Title: CBX5 – Chromobox 5 in Bos taurus

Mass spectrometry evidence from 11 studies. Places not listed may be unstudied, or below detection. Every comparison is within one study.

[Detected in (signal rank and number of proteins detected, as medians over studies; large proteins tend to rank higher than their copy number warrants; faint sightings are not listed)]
testis; rank 750 of 4400 (1 study)
arcuate nucleus; rank 860 of 4300 (1 study)
cumulus cells; rank 820 of 2100 (1 study)
submandibular gland; rank 1200 of 3100 (1 study)
anterior pituitary; rank 1500 of 3800 (1 study)
blastocyst; rank 1200 of 2200 (2 studies, 1100 to 1200)
MDBK cells; rank 1600 of 3100 (1 study)
MDBK cells (Bos taurus with Caprine alphaherpesvirus 1); rank 1600 of 3100 (1 study)
rumen epithelium; rank 2000 of 3000 (1 study)

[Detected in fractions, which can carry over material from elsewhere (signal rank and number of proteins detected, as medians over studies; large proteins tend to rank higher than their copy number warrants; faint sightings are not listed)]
ovarian medulla, decellularized extracellular matrix; rank 620 of 2200 (1 study)

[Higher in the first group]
blastocyst vs 8-12 cell stage — pools of 4 in vivo-developed embryos from Holstein donor cows — quantified only in blastocyst (n=4)